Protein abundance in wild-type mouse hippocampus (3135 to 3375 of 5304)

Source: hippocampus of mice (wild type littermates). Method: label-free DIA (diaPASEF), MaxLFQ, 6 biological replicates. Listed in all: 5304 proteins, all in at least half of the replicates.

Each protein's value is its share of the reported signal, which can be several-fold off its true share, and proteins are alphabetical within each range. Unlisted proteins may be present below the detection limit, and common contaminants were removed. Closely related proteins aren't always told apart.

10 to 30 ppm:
* Aamdc, Mth938 domain-containing protein
* Abcd2, ATP-binding cassette sub-family D member 2
* Abhd17b, Alpha/beta hydrolase domain-containing protein 17B
* Acox3, Peroxisomal acyl-coenzyme A oxidase 3
* Acsl5, Long-chain-fatty-acid--CoA ligase 5
* Adcy3, Adenylate cyclase type 3
* Ahnak, PDZ domain-containing protein
* Amfr, E3 ubiquitin-protein ligase AMFR
* Amt, Aminomethyltransferase, mitochondrial
* Ap3m1, AP-3 complex subunit mu-1
* Arl1, ADP-ribosylation factor-like protein 1
* Arsa, Arylsulfatase A
* Arxes1/Arxes2, Adipocyte-related X-chromosome expressed sequence 1
* Atp13a1, Endoplasmic reticulum transmembrane helix translocase
* B3gat3, Galactosylgalactosylxylosylprotein 3-beta-glucuronosyltransferase 3
* Bace1, Beta-secretase 1
* Bckdhb, 2-oxoisovalerate dehydrogenase subunit beta, mitochondrial
* Bcr, Breakpoint cluster region protein
* Cacna1c, Voltage-dependent L-type calcium channel subunit alpha-1C
* Camsap1, Calmodulin-regulated spectrin-associated protein 1
* Camsap2, Calmodulin-regulated spectrin-associated protein 2
* Carm1, Histone-arginine methyltransferase CARM1
* Cars2, Probable cysteine--tRNA ligase, mitochondrial
* Cbs, Cystathionine beta-synthase
* Ccdc22, Coiled-coil domain-containing protein 22
* Ccdc25, Coiled-coil domain-containing protein 25
* Cd38, ADP-ribosyl cyclase/cyclic ADP-ribose hydrolase 1
* Cdh8, Cadherin-8
* Cdh9, Cadherin-9
* Cdk17, Cyclin-dependent kinase 17
* Cdk5rap3, CDK5 regulatory subunit-associated protein 3
* Cisd3, CDGSH iron-sulfur domain-containing protein 3, mitochondrial
* Clip3, CAP-Gly domain-containing linker protein 3
* Cmc1, COX assembly mitochondrial protein homolog
* Cntn3, Contactin-3
* Commd2, COMM domain-containing protein 2
* Copb1, Coatomer subunit beta
* Copz1, Coatomer subunit zeta-1
* Coq10a, Polyketide_cyc domain-containing protein
* Cox20, Cytochrome c oxidase assembly protein COX20, mitochondrial
* Cpeb3, Cytoplasmic polyadenylation element-binding protein 3
* Cplx3, Complexin-3
* Cpne3, Copine-3
* Crhbp, Corticotropin-releasing factor-binding protein
* Cstf3, Cleavage stimulation factor subunit 3
* Ctsz, Cathepsin Z
* Cx3cl1, Fractalkine
* Cyth1, Cytohesin-1
* Dab2ip, Disabled homolog 2-interacting protein
* Dcaf7, DDB1- and CUL4-associated factor 7
* Ddn, Dendrin
* Derl1, Derlin-1
* Dhx15, ATP-dependent RNA helicase DHX15
* Dhx30, ATP-dependent RNA helicase DHX30
* Dhx9, ATP-dependent RNA helicase A
* Dis3l2, DIS3-like exonuclease 2
* Dmac1, Distal membrane-arm assembly complex protein 1
* Dmwd, Dystrophia myotonica WD repeat-containing protein
* Dnajc13, J domain-containing protein
* Dnal1, Dynein axonemal light chain 1
* Dsp, Desmoplakin
* Ebag9, Receptor-binding cancer antigen expressed on SiSo cells
* Eif2b4, Translation initiation factor eIF2B subunit delta
* Eif3i, Eukaryotic translation initiation factor 3 subunit I
* Eif3m, Eukaryotic translation initiation factor 3 subunit M
* Elavl3, ELAV-like protein 3
* Eml2, Echinoderm microtubule-associated protein-like 2
* Eml4, Echinoderm microtubule-associated protein-like 4
* Eps15, Epidermal growth factor receptor substrate 15
* Erlin1, Erlin-1
* Ero1a, ERO1-like protein alpha
* F8a1, 40-kDa huntingtin-associated protein
* Fgfr3, Fibroblast growth factor receptor 3
* Fkbp5, Peptidyl-prolyl cis-trans isomerase FKBP5
* Fnta, Protein farnesyltransferase/geranylgeranyltransferase type-1 subunit alpha
* Fubp1, Far upstream element-binding protein 1
* Gadd45gip1, Large ribosomal subunit protein mL64
* Gamt, Guanidinoacetate N-methyltransferase
* Gatm, Glycine amidinotransferase, mitochondrial
* Glb1, Beta-galactosidase
* Glrx2, Glutaredoxin-2, mitochondrial
* Gm2a, Ganglioside GM2 activator
* Golga7, Golgin subfamily A member 7
* Gpc5, Glypican-5
* Gprin3, G protein-regulated inducer of neurite outgrowth 3
* Gpsm1, G-protein-signaling modulator 1
* Grid1, Glutamate receptor ionotropic, delta-1
* Grik2, Glutamate receptor ionotropic, kainate 2
* Grk3, G protein-coupled receptor kinase 3
* Grk6, G protein-coupled receptor kinase 6
* Habp4, Intracellular hyaluronan-binding protein 4
* Hddc2, 5'-deoxynucleotidase HDDC2
* Hdgf, Hepatoma-derived growth factor
* Hkdc1, Hexokinase HKDC1
* Hnrnpr, Heterogeneous nuclear ribonucleoprotein R
* Hspa13, Heat shock 70 kDa protein 13
* Igf1r, Insulin-like growth factor 1 receptor
* Insr, Insulin receptor
* Ipo4, Importin-4
* Itgb2, Integrin beta-2
* Jph1, Junctophilin-1
* Jpt1, Jupiter microtubule associated homolog 1
* Kcna6, Potassium voltage-gated channel subfamily A member 6
* Lars1, Leucine--tRNA ligase, cytoplasmic
* Lcp1, Plastin-2
* Lgals1, Galectin-1
* Lgi3, Leucine-rich repeat LGI family member 3
* Lmbrd2, G-protein coupled receptor-associated protein LMBRD2
* Lpcat4, Lysophospholipid acyltransferase LPCAT4
* Lrrc4, Leucine-rich repeat-containing protein 4
* Lrrc8b, Volume-regulated anion channel subunit LRRC8B
* Lsm12, Protein LSM12
* Lsm3, U6 snRNA-associated Sm-like protein LSm3
* Lysmd2, LysM and putative peptidoglycan-binding domain-containing protein 2
* Maged1, Melanoma-associated antigen D1
* Man2c1, Alpha-mannosidase 2C1
* Marchf5, E3 ubiquitin-protein ligase MARCHF5
* Mars1, Methionine--tRNA ligase, cytoplasmic
* Mars2, Methionine--tRNA ligase, mitochondrial
* Mboat7, Membrane-bound acylglycerophosphatidylinositol O-acyltransferase MBOAT7
* Mcc, Mutated in colorectal cancers
* Mctp1, Multiple C2 and transmembrane domain-containing protein 1
* Mecp2, Methyl-CpG-binding protein 2
* Megf9, Multiple epidermal growth factor-like domains protein 9
* Mia3, Transport and Golgi organization protein 1 homolog
* Mief1, Mitochondrial dynamics protein MID51
* Mmgt1, ER membrane protein complex subunit 5
* Mmp17, Matrix metalloproteinase-17
* Mprip, Myosin phosphatase Rho-interacting protein
* Mrpl19, Large ribosomal subunit protein bL19m
* Mrpl23, Large ribosomal subunit protein uL23m
* Mrpl34, Large ribosomal subunit protein bL34m
* Mrpl40, Large ribosomal subunit protein mL40
* Mrps15, Small ribosomal subunit protein uS15m
* Mterf2, Transcription termination factor 2, mitochondrial
* Mtmr9, Myotubularin-related protein 9
* Mtpap, Poly(A) RNA polymerase, mitochondrial
* Mtres1, Mitochondrial transcription rescue factor 1
* Myg1, MYG1 exonuclease
* Naca, Nascent polypeptide-associated complex subunit alpha, muscle-specific form
* Nars2, Asparaginyl-tRNA synthetase
* Ncoa7, Nuclear receptor coactivator 7
* Nkiras1, NF-kappa-B inhibitor-interacting Ras-like protein 1
* Nmt2, Glycylpeptide N-tetradecanoyltransferase 2
* Nol3, Nucleolar protein 3
* Nploc4, Nuclear protein localization protein 4 homolog
* Npm1, Nucleophosmin
* Nucb2, Nucleobindin-2
* Orai2, Protein orai-2
* Oscp1, Protein OSCP1
* Oxsm, 3-oxoacyl-[acyl-carrier-protein] synthase, mitochondrial
* Pacsin3, Protein kinase C and casein kinase II substrate protein 3
* Pals1, Protein PALS1
* Panx2, Pannexin-2
* Pars2, Probable proline--tRNA ligase, mitochondrial
* Pcdhga11, Protocadherin gamma A11
* Pde4b, Phosphodiesterase
* Pdxdc1, Pyridoxal-dependent decarboxylase domain-containing protein 1
* Pfas, Phosphoribosylformylglycinamidine synthase
* Phaf1, Phagosome assembly factor 1
* Phkb, Phosphorylase b kinase regulatory subunit beta
* Plscr3, Phospholipid scramblase 3
* Plxnc1, Plexin-C1
* Plxnd1, Plexin-D1
* Ppfia4, Liprin-alpha 4
* Ppip5k1, Inositol hexakisphosphate and diphosphoinositol-pentakisphosphate kinase 1
* Ppox, Protoporphyrinogen oxidase
* Ppp1r11, E3 ubiquitin-protein ligase PPP1R11
* Ppp1r16a, Protein phosphatase 1 regulatory subunit 16A
* Prelid3a, PRELI domain containing protein 3A
* Prkcd, Protein kinase C delta type
* Prr36, DUF4596 domain-containing protein
* Prrc2a, Protein PRRC2A
* Psmf1, Proteasome inhibitor PI31 subunit
* Pspc1, Paraspeckle component 1
* Ptgds, Prostaglandin-H2 D-isomerase
* Ptn, Pleiotrophin
* Ptpn1, Tyrosine-protein phosphatase non-receptor type 1
* Ptpn23, Tyrosine-protein phosphatase non-receptor type 23
* Ptprn, Receptor-type tyrosine-protein phosphatase-like N
* Ptrhd1, Putative peptidyl-tRNA hydrolase PTRHD1
* Qars1, Glutamine--tRNA ligase
* Rab22a, Ras-related protein Rab-22A
* Ralgapa1, Ral GTPase-activating protein subunit alpha-1
* Rars2, Probable arginine--tRNA ligase, mitochondrial
* Rasal2, RAS protein activator-like 2
* Rasgrf2, Ras-specific guanine nucleotide-releasing factor 2
* Rcc2, Protein RCC2
* Rcn1, Reticulocalbin-1
* Reps2, RalBP1-associated Eps domain-containing protein 2
* Rgs19, Regulator of G-protein signaling 19
* Rims2, Regulating synaptic membrane exocytosis protein 2
* Rmc1, Regulator of MON1-CCZ1 complex
* Rpap3, RNA polymerase II-associated protein 3
* Rps15, Small ribosomal subunit protein uS19
* Rptor, Regulatory-associated protein of mTOR
* Rsu1, Ras suppressor protein 1
* Rtn4rl1, Reticulon-4 receptor-like 1
* Sar1a, Small COPII coat GTPase SAR1A
* Scrib, Protein scribble homolog
* Sec11c, Signal peptidase complex catalytic subunit SEC11C
* Sec24b, Sec24-related gene family, member B (S. cerevisiae)
* Serpinb9, SERPIN domain-containing protein
* Sestd1, SEC14 domain and spectrin repeat-containing protein 1
* Sf1, Splicing factor 1
* Shoc2, Leucine-rich repeat protein SHOC-2
* Slc20a1, Sodium-dependent phosphate transporter 1
* Slc25a19, Mitochondrial thiamine pyrophosphate carrier
* Slc29a2, Equilibrative nucleoside transporter 2
* Slc6a6, Sodium- and chloride-dependent taurine transporter
* Smim8, Small integral membrane protein 8
* Smyd5, Protein-lysine N-trimethyltransferase SMYD5
* Snrpd2, Small nuclear ribonucleoprotein Sm D2
* Sorcs3, VPS10 domain-containing receptor SorCS3
* Spast, Spastin
* Spon1, Spondin-1
* Srpk2, SRSF protein kinase 2
* Stk32c, Serine/threonine-protein kinase 32C
* Surf4, Surfeit locus protein 4
* Tapt1, Transmembrane anterior posterior transformation protein 1
* Tcea1, Transcription elongation factor A protein 1
* Tenm1, Teneurin-1
* Tmem132a, Transmembrane protein 132A
* Tmem94, Transmembrane protein 94
* Tpbg, Trophoblast glycoprotein
* Trappc2l, Trafficking protein particle complex subunit 2-like protein
* Trim32, E3 ubiquitin-protein ligase TRIM32
* Trmu, Mitochondrial tRNA-specific 2-thiouridylase 1
* Tsc22d3, TSC22 domain family protein 3
* Tubgcp3, Gamma-tubulin complex component 3
* Uap1l1, UDP-N-acetylhexosamine pyrophosphorylase-like protein 1
* Ubtd2, Ubiquitin domain-containing protein 2
* Ubxn4, UBX domain-containing protein 4
* Uchl5, Ubiquitin carboxyl-terminal hydrolase isozyme L5
* Ufl1, E3 UFM1-protein ligase 1
* Ufsp2, Ufm1-specific protease 2
* Vps18, Vacuolar protein sorting-associated protein 18 homolog
* Vps33b, Vacuolar protein sorting-associated protein 33B
* Vps37b, Vacuolar protein sorting-associated protein 37B
* Wwox, WW domain-containing oxidoreductase
* Zfpl1, Zinc finger protein-like 1